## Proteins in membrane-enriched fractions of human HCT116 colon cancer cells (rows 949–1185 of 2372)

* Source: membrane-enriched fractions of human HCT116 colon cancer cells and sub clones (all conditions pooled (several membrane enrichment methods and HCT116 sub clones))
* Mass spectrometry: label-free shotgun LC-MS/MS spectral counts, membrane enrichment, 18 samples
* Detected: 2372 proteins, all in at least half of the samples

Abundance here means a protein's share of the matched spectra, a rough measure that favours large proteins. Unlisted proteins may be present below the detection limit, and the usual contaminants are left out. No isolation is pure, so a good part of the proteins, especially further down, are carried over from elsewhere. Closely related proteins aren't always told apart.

symbol,protein name,share (ppm),detected in,known location
BRIX1,Ribosome biogenesis protein BRX1 homolog,230,18/18,nucleus and nucleolus
SRSF7,Serine/arginine-rich splicing factor 7,230,18/18,nucleus and cytoplasm
NDUFC2,NADH dehydrogenase [ubiquinone] 1 subunit C2,230,16/18,mitochondrion
OCLN,Occludin,230,15/18,cell membrane and cell junction
PRKAR1A,cAMP-dependent protein kinase type I-alpha regulatory subunit,230,18/18,cell membrane
BCL2L1,Bcl-2-like protein 1,230,18/18,mitochondrion and cytoplasmic vesicle
ARHGDIA,Rho GDP-dissociation inhibitor 1,230,17/18,cytoplasm
NACA,"Nascent polypeptide-associated complex subunit alpha, muscle-specific form",230,17/18,cytoplasm and nucleus
NDUFB1,NADH dehydrogenase [ubiquinone] 1 beta subcomplex subunit 1,230,18/18,mitochondrion
DAP3,Small ribosomal subunit protein mS29,230,16/18,mitochondrion
MCM3,DNA replication licensing factor MCM3,230,14/18,nucleus and chromosome
ETFB,Electron transfer flavoprotein subunit beta,230,18/18,mitochondrion
QSOX2,Sulfhydryl oxidase 2,230,13/18,membrane and secreted
CCDC51,Coiled-coil domain-containing protein 51,230,15/18,
BMS1,Ribosome biogenesis protein BMS1 homolog,230,18/18,nucleus and nucleolus
MRPS22,Small ribosomal subunit protein mS22,230,18/18,mitochondrion
RPS29,Small ribosomal subunit protein uS14,230,17/18,cytoplasm and cytosol
TNPO1,Transportin-1,230,18/18,cytoplasm and nucleus
HCCS,Holocytochrome c-type synthase,220,14/18,mitochondrion and membrane
G3BP2,Ras GTPase-activating protein-binding protein 2,220,18/18,cytoplasm and stress granule
SUB1,Activated RNA polymerase II transcriptional coactivator p15,220,16/18,nucleus
GEMIN4,Gem-associated protein 4,220,17/18,cytoplasm and nucleus
ECPAS,Proteasome adapter and scaffold protein ECM29,220,18/18,endoplasmic reticulum and endosome
ERP29,Endoplasmic reticulum resident protein 29,220,14/18,endoplasmic reticulum and melanosome
CNBP,CCHC-type zinc finger nucleic acid binding protein,220,18/18,nucleus and cytoplasm
SRP68,Signal recognition particle subunit SRP68,220,18/18,cytoplasm and nucleus
RPS23,Small ribosomal subunit protein uS12,220,16/18,cytoplasm and cytosol
GEMIN5,Gem-associated protein 5,220,17/18,nucleus and nucleoplasm
ABCC2,ATP-binding cassette sub-family C member 2,220,13/18,apical cell membrane
WDR12,Ribosome biogenesis protein WDR12,220,13/18,nucleus and nucleolus
BUB3,Mitotic checkpoint protein BUB3,220,16/18,nucleus and chromosome
S100A11,Protein S100-A11,220,16/18,cytoplasm and nucleus
HACD3,Very-long-chain (3R)-3-hydroxyacyl-CoA dehydratase 3,220,17/18,endoplasmic reticulum
MRPL47,Large ribosomal subunit protein uL29m,220,18/18,mitochondrion
SRSF11,Serine/arginine-rich splicing factor 11,220,14/18,nucleus
GRPEL1,"GrpE protein homolog 1, mitochondrial",220,15/18,mitochondrion
STMN1,Stathmin,220,13/18,cytoplasm and cytoskeleton
GRHPR,Glyoxylate reductase/hydroxypyruvate reductase,220,16/18,
CHCHD6,MICOS complex subunit MIC25,220,17/18,mitochondrion
HARS,"Histidine--tRNA ligase, cytoplasmic",220,15/18,
GPC1,Glypican-1,220,18/18,cell membrane and endosome
CNOT1,CCR4-NOT transcription complex subunit 1,220,18/18,cytoplasm and p-body
NDUFB8,"NADH dehydrogenase [ubiquinone] 1 beta subcomplex subunit 8, mitochondrial",220,14/18,mitochondrion
RHOT1,Mitochondrial Rho GTPase 1,220,12/18,mitochondrion
PTRF,Polymerase I and transcript release factor,220,16/18,
MANF,Mesencephalic astrocyte-derived neurotrophic factor,220,12/18,secreted and endoplasmic reticulum
RCN2,Reticulocalbin-2,220,14/18,endoplasmic reticulum
ITGB5,Integrin beta-5,210,13/18,cell membrane
DDX6,Probable ATP-dependent RNA helicase DDX6,210,18/18,cytoplasm and p-body
PSME2,Proteasome activator complex subunit 2,210,15/18,
APOO,MICOS complex subunit MIC26,210,17/18,mitochondrion and secreted
SPCS3,Signal peptidase complex subunit 3,210,14/18,endoplasmic reticulum
NDUFS6,"NADH dehydrogenase [ubiquinone] iron-sulfur protein 6, mitochondrial",210,16/18,mitochondrion
RPL38,Large ribosomal subunit protein eL38,210,14/18,cytoplasm
ERGIC3,Endoplasmic reticulum-Golgi intermediate compartment protein 3,210,14/18,endoplasmic reticulum and Golgi
SARS1,"Serine--tRNA ligase, cytoplasmic",210,17/18,cytoplasm and nucleus
DIS3,Exosome complex exonuclease RRP44,210,17/18,cytoplasm and nucleus
UGGT1,UDP-glucose:glycoprotein glucosyltransferase 1,210,16/18,endoplasmic reticulum
PSMC5,26S proteasome regulatory subunit 8,210,18/18,cytoplasm and nucleus
RANGAP1,Ran GTPase-activating protein 1,210,16/18,cytoplasm and nucleus
PLOD1,"Procollagen-lysine,2-oxoglutarate 5-dioxygenase 1",210,15/18,rough endoplasmic reticulum membrane
OXA1L,Mitochondrial inner membrane protein OXA1L,210,17/18,mitochondrion
MRPL12,Large ribosomal subunit protein bL12m,210,16/18,mitochondrion
HNRNPAB,Heterogeneous nuclear ribonucleoprotein A/B,210,18/18,nucleus and cytoplasm
GDAP1,Ganglioside-induced differentiation-associated protein 1,210,18/18,mitochondrion and cytoplasm
RPS24,Small ribosomal subunit protein eS24,210,18/18,cytoplasm and nucleus
SON,Protein SON,210,15/18,nucleus
TM9SF1,Transmembrane 9 superfamily member 1,210,12/18,lysosome and cytoplasmic vesicle
FAU,Ubiquitin-like FUBI-ribosomal protein eS30 fusion protein,210,18/18,cytoplasm and nucleus
ALG5,Dolichyl-phosphate beta-glucosyltransferase,210,13/18,endoplasmic reticulum
HNRNPUL1,Heterogeneous nuclear ribonucleoprotein U-like protein 1,210,17/18,nucleus
NDUFB5,"NADH dehydrogenase [ubiquinone] 1 beta subcomplex subunit 5, mitochondrial",210,17/18,mitochondrion
PON2,Serum paraoxonase/arylesterase 2,210,14/18,membrane
NUDC,Nuclear migration protein nudC,210,15/18,cytoplasm and cytoskeleton
SPCS2,Signal peptidase complex subunit 2,210,14/18,endoplasmic reticulum
TAGLN2,Transgelin-2,210,14/18,
SKIV2L2,Superkiller viralicidic activity 2-like 2,210,15/18,
CDK1,Cyclin-dependent kinase 1,210,17/18,nucleus and cytoplasm
CHP1,Calcineurin B homologous protein 1,210,16/18,nucleus and cytoplasm
PSMD6,26S proteasome non-ATPase regulatory subunit 6,210,17/18,
CNP,"2',3'-cyclic-nucleotide 3'-phosphodiesterase",210,17/18,membrane and melanosome
MFN2,Mitofusin-2,210,17/18,mitochondrion
MRPS9,Small ribosomal subunit protein uS9m,210,18/18,mitochondrion
PWP2,Periodic tryptophan protein 2 homolog,200,16/18,nucleus and nucleolus
METAP2,Methionine aminopeptidase 2,200,12/18,cytoplasm
NUDT21,Cleavage and polyadenylation specificity factor subunit 5,200,17/18,nucleus and cytoplasm
PSPC1,Paraspeckle component 1,200,12/18,nucleus and nucleolus
SMC1A,Structural maintenance of chromosomes protein 1A,200,16/18,nucleus and chromosome
TUBB3,Tubulin beta-3 chain,200,17/18,cytoplasm and cytoskeleton
ARF4,ADP-ribosylation factor 4,200,15/18,Golgi and membrane
FAR1,Fatty acyl-CoA reductase 1,200,14/18,peroxisome
GSN,Gelsolin,200,13/18,cytoplasm and cytoskeleton
ADNP,Activity-dependent neuroprotector homeobox protein,200,15/18,nucleus and chromosome
TTLL12,Tubulin--tyrosine ligase-like protein 12,200,14/18,cytoplasm and midbody
PRPF4,U4/U6 small nuclear ribonucleoprotein Prp4,200,12/18,nucleus
MRPL43,Large ribosomal subunit protein mL43,200,16/18,mitochondrion
PRPF40A,Pre-mRNA-processing factor 40 homolog A,200,13/18,nucleus
MARCKS,Myristoylated alanine-rich C-kinase substrate,200,18/18,cell membrane and cytoplasm
MTARC1,Mitochondrial amidoxime-reducing component 1,200,14/18,mitochondrion and membrane
MTA1,Metastasis-associated protein MTA1,200,17/18,nucleus and cytoplasm
NCBP1,Nuclear cap-binding protein subunit 1,200,17/18,nucleus and cytoplasm
CUX1,Protein CASP,200,14/18,Golgi
UBXN4,UBX domain-containing protein 4,200,14/18,endoplasmic reticulum and nucleus
COX7C,"Cytochrome c oxidase subunit 7C, mitochondrial",200,12/18,mitochondrion
ARL6IP5,PRA1 family protein 3,200,15/18,endoplasmic reticulum and cell membrane
NECTIN2,Nectin-2,200,17/18,cell membrane
MRPL21,Large ribosomal subunit protein bL21m,200,17/18,mitochondrion
RPL7L1,Ribosomal protein uL30-like,200,18/18,
RPL39P5,Putative ribosomal protein eL39-like 5,200,10/18,
PEX14,Peroxisomal membrane protein PEX14,200,17/18,peroxisome
SCAMP2,Secretory carrier-associated membrane protein 2,200,18/18,Golgi and recycling endosome membrane
CAPNS1,Calpain small subunit 1,200,17/18,cytoplasm and cell membrane
NOL6,Nucleolar protein 6,200,16/18,nucleus and nucleolus
BAZ1B,Tyrosine-protein kinase BAZ1B,200,15/18,nucleus
SEC62,Translocation protein SEC62,200,13/18,endoplasmic reticulum
NDUFS5,NADH dehydrogenase [ubiquinone] iron-sulfur protein 5,200,18/18,mitochondrion
DAZAP1,DAZ-associated protein 1,200,18/18,cytoplasm and nucleus
PAM16,Mitochondrial import inner membrane translocase subunit TIM16,200,15/18,mitochondrion
NME3,Nucleoside diphosphate kinase 3,200,15/18,mitochondrion and cytoplasm
SRSF5,Serine/arginine-rich splicing factor 5,200,15/18,nucleus
SRSF10,Serine/arginine-rich splicing factor 10,200,11/18,nucleus and cytoplasm
PVR,Poliovirus receptor,200,18/18,cell membrane and secreted
FLOT1,Flotillin-1,200,12/18,cell membrane and endosome
MRPS5,Small ribosomal subunit protein uS5m,190,18/18,mitochondrion
RPL22L1,Ribosomal protein eL22-like,190,18/18,
UBTF,Nucleolar transcription factor 1,190,13/18,nucleus and nucleolus
ADH5,Alcohol dehydrogenase class-3,190,14/18,cytoplasm
PSMA2,Proteasome subunit alpha type-2,190,18/18,cytoplasm and nucleus
DDX54,ATP-dependent RNA helicase DDX54,190,17/18,nucleus and nucleolus
SCFD1,Sec1 family domain-containing protein 1,190,18/18,cytoplasm and endoplasmic reticulum
TMEM41B,Transmembrane protein 41B,190,14/18,endoplasmic reticulum and endomembrane system
TERF2IP,Telomeric repeat-binding factor 2-interacting protein 1,190,14/18,nucleus and cytoplasm
TNPO3,Transportin-3,190,18/18,nucleus and cytoplasm
AKR1A1,Aldo-keto reductase family 1 member A1,190,11/18,cytoplasm and cytosol
GNA11,Guanine nucleotide-binding protein subunit alpha-11,190,14/18,cell membrane and cytoplasm
HDGF,Hepatoma-derived growth factor,190,12/18,nucleus and cytoplasm
DHCR7,7-dehydrocholesterol reductase,190,15/18,endoplasmic reticulum
CXADR,Coxsackievirus and adenovirus receptor,190,16/18,cell membrane and basolateral cell membrane
VAC14,Protein VAC14 homolog,190,18/18,endosome membrane and microsome membrane
MRPS27,Small ribosomal subunit protein mS27,190,15/18,cytoplasm and mitochondrion
CKMT1A,"Creatine kinase U-type, mitochondrial",190,15/18,mitochondrion
TARS1,"Threonine--tRNA ligase 1, cytoplasmic",190,14/18,cytoplasm
AP3B1,AP-3 complex subunit beta-1,190,17/18,cytoplasmic vesicle and clathrin-coated vesicle membrane
SURF4,Surfeit locus protein 4,190,16/18,endoplasmic reticulum and Golgi
B2M,Beta-2-microglobulin,190,16/18,secreted and cell surface
NDUFB11,"NADH dehydrogenase [ubiquinone] 1 beta subcomplex subunit 11, mitochondrial",190,18/18,mitochondrion
DDX42,ATP-dependent RNA helicase DDX42,190,18/18,cytoplasm and nucleus
NPTN,Neuroplastin,190,11/18,cell membrane and postsynaptic density
MARCHF5,E3 ubiquitin-protein ligase MARCHF5,190,13/18,mitochondrion and endoplasmic reticulum
AK3,"GTP:AMP phosphotransferase AK3, mitochondrial",190,14/18,mitochondrion
KRR1,KRR1 small subunit processome component homolog,190,17/18,nucleus and nucleolus
SCD5,Stearoyl-CoA desaturase 5,190,17/18,endoplasmic reticulum
CIRBP,Cold-inducible RNA-binding protein,190,18/18,nucleus and nucleoplasm
ACSL4,Long-chain-fatty-acid--CoA ligase 4,190,16/18,mitochondrion and peroxisome
ACADM,"Medium-chain specific acyl-CoA dehydrogenase, mitochondrial",190,17/18,mitochondrion
RFC4,Replication factor C subunit 4,190,15/18,nucleus
CD151,CD151 antigen,190,15/18,cell membrane
RRP1B,Ribosomal RNA processing protein 1 homolog B,190,16/18,nucleus and nucleolus
ABCC4,ATP-binding cassette sub-family C member 4,190,12/18,basolateral cell membrane and apical cell membrane
SFXN4,Sideroflexin-4,190,15/18,mitochondrion
UNC45A,Protein unc-45 homolog A,180,18/18,cytoplasm and perinuclear region
NDUFAF4,NADH dehydrogenase [ubiquinone] 1 alpha subcomplex assembly factor 4,180,17/18,mitochondrion and membrane
MRPL40,Large ribosomal subunit protein mL40,180,11/18,mitochondrion
TFAM,"Transcription factor A, mitochondrial",180,12/18,mitochondrion
FABP5,Fatty acid-binding protein 5,180,12/18,cytoplasm and nucleus
S100A4,Protein S100-A4,180,13/18,secreted and nucleus
ABRACL,Costars family protein ABRACL,180,14/18,
RNPEP,Aminopeptidase B,180,13/18,secreted
XPO5,Exportin-5,180,14/18,nucleus and cytoplasm
DNAJA1,DnaJ homolog subfamily A member 1,180,17/18,membrane and cytoplasm
DNTTIP2,Deoxynucleotidyltransferase terminal-interacting protein 2,180,12/18,nucleus and nucleolus
PSMB2,Proteasome subunit beta type-2,180,17/18,cytoplasm and nucleus
DPM3,Dolichol-phosphate mannosyltransferase subunit 3,180,12/18,endoplasmic reticulum
PSMB6,Proteasome subunit beta type-6,180,18/18,cytoplasm and nucleus
ARMC10,Armadillo repeat-containing protein 10,180,14/18,endoplasmic reticulum and mitochondrion
MCM4,DNA replication licensing factor MCM4,180,13/18,nucleus and chromosome
USP7,Ubiquitin carboxyl-terminal hydrolase 7,180,16/18,nucleus and cytoplasm
CLINT1,Clathrin interactor 1,180,17/18,cytoplasm and perinuclear region
MFN1,Mitofusin-1,180,15/18,mitochondrion and cytoplasm
TRA2B,Transformer-2 protein homolog beta,180,14/18,nucleus
BZW2,Basic leucine zipper and W2 domain-containing protein 2,180,16/18,
B3GAT3,Galactosylgalactosylxylosylprotein 3-beta-glucuronosyltransferase 3,180,17/18,Golgi
VTI1A,Vesicle transport through interaction with t-SNAREs homolog 1A,180,12/18,cytoplasmic vesicle and Golgi
GLOD4,Glyoxalase domain-containing protein 4,180,12/18,mitochondrion
SMPDL3B,Acid sphingomyelinase-like phosphodiesterase 3b,180,16/18,secreted and cell membrane
MOB1A,MOB kinase activator 1A,180,15/18,
LUC7L3,Luc7-like protein 3,180,17/18,nucleus
VSNL1,Visinin-like protein 1,180,15/18,
DEK,Protein DEK,180,11/18,nucleus
TP53BP1,TP53-binding protein 1,180,12/18,nucleus and chromosome
VPS4A,Vacuolar protein sorting-associated protein 4A,180,16/18,late endosome membrane and midbody
TMEM109,Voltage-gated monoatomic cation channel TMEM109,180,13/18,nucleus and endoplasmic reticulum
PDAP1,28 kDa heat- and acid-stable phosphoprotein,180,15/18,
EPPK1,Epiplakin,180,16/18,cytoplasm and cytoskeleton
SARNP,SAP domain-containing ribonucleoprotein,180,12/18,nucleus
RCL1,RNA 3'-terminal phosphate cyclase-like protein,180,17/18,nucleus and nucleolus
PSME3,Proteasome activator complex subunit 3,180,13/18,nucleus and cytoplasm
GPAT4,Glycerol-3-phosphate acyltransferase 4,180,17/18,endoplasmic reticulum
DDX19A,ATP-dependent RNA helicase DDX19A,180,13/18,cytoplasm and nucleus
SRP9,Signal recognition particle 9 kDa protein,180,15/18,cytoplasm
NIFK,MKI67 FHA domain-interacting nucleolar phosphoprotein,180,16/18,nucleus and nucleolus
PBXIP1,Pre-B-cell leukemia transcription factor-interacting protein 1,180,15/18,cytoplasm and cytoskeleton
PSMA3,Proteasome subunit alpha type-3,170,16/18,cytoplasm and nucleus
FARSB,Phenylalanine--tRNA ligase beta subunit,170,13/18,cytoplasm
UBE2N,Ubiquitin-conjugating enzyme E2 N,170,10/18,nucleus and cytoplasm
RDH13,Retinol dehydrogenase 13,170,15/18,mitochondrion
PDF,"Peptide deformylase, mitochondrial",170,15/18,mitochondrion
TUBB6,Tubulin beta-6 chain,170,18/18,cytoplasm and cytoskeleton
CNDP2,Cytosolic non-specific dipeptidase,170,14/18,cytoplasm
EMG1,Ribosomal RNA small subunit methyltransferase NEP1,170,16/18,nucleus and nucleolus
PIGS,GPI-anchor transamidase component PIGS,170,13/18,endoplasmic reticulum
RAB8B,Ras-related protein Rab-8B,170,17/18,cell membrane and cytoplasmic vesicle
TM9SF4,Transmembrane 9 superfamily member 4,170,13/18,membrane and Golgi
RBM4,RNA-binding protein 4,170,12/18,nucleus and nucleolus
TKFC,Triokinase/FMN cyclase,170,13/18,
CAPZB,F-actin-capping protein subunit beta,170,16/18,cytoplasm and cytoskeleton
UGDH,UDP-glucose 6-dehydrogenase,170,14/18,
TGOLN2,Trans-Golgi network integral membrane protein 2,170,14/18,cell membrane and Golgi
NDUFAF2,"Mimitin, mitochondrial",170,16/18,
RPS27,Small ribosomal subunit protein eS27,170,11/18,cytoplasm and nucleus
ATP6V0D1,V-type proton ATPase subunit d 1,170,17/18,membrane and lysosome
MCM2,DNA replication licensing factor MCM2,170,16/18,nucleus and chromosome
EIF5B,Eukaryotic translation initiation factor 5B,170,14/18,cytoplasm
SUCLG2,"Succinate--CoA ligase [GDP-forming] subunit beta, mitochondrial",170,16/18,mitochondrion
HM13,Signal peptide peptidase,170,12/18,endoplasmic reticulum and membrane
STX8,Syntaxin-8,170,14/18,membrane
SORD,Sorbitol dehydrogenase,170,13/18,mitochondrion and cell projection
SART3,"Spliceosome associated factor 3, U4/U6 recycling protein",170,16/18,nucleus and nucleoplasm
INF2,Inverted formin-2,170,18/18,cytoplasm and perinuclear region
TMCO1,Calcium load-activated calcium channel,170,15/18,endoplasmic reticulum and Golgi
ZDHHC13,Palmitoyltransferase ZDHHC13,170,12/18,Golgi and cytoplasmic vesicle membrane
SF3A3,Splicing factor 3A subunit 3,170,13/18,nucleus
PSMB1,Proteasome subunit beta type-1,170,15/18,cytoplasm and nucleus
MRPL4,Large ribosomal subunit protein uL4m,170,17/18,mitochondrion
MAOA,Amine oxidase [flavin-containing] A,170,14/18,mitochondrion
ITPR1,"Inositol 1,4,5-trisphosphate-gated calcium channel ITPR1",170,13/18,endoplasmic reticulum and cytoplasmic vesicle
OSBP,Oxysterol-binding protein 1,170,15/18,cytoplasm and cytosol